Oryza sativa Peptide methionine sulfoxide reductase B5 (MSRB5)

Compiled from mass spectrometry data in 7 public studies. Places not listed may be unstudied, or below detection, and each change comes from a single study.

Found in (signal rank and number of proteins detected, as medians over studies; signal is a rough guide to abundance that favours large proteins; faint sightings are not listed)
- leaf (Oryza sativa with Magnaporthe oryzae); #210 of 2300 (1 study)
- leaf; #510 of 7500 (5 studies, 330 to 4600)
- seed; #1100 of 6000 (1 study)
- seedling; #940 of 4200 (1 study)
- shoot (Oryza sativa with Rhizoctonia solani); #2600 of 4300 (1 study)
- shoot; #2600 of 4300 (1 study)

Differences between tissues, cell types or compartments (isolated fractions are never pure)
- seed vs leaf — Oryza sativa — 2x lower (n=3)